Title: galm (Aldose 1-epimerase), Danio rerio

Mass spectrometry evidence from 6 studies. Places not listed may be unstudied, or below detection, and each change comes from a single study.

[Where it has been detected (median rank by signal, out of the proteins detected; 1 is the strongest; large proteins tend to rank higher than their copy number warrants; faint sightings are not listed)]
- liver  no. 830 of 5200 (1 study)
- PAC2 cells  no. 1300 of 6400 (1 study)
- atrium  no. 1900 of 5300 (1 study)
- sperm  no. 2100 of 4700 (1 study)
- ventricle  no. 2300 of 5000 (1 study)
- larval trunk  no. 3800 of 5700 (1 study)
- embryo  no. 4900 of 7700 (1 study)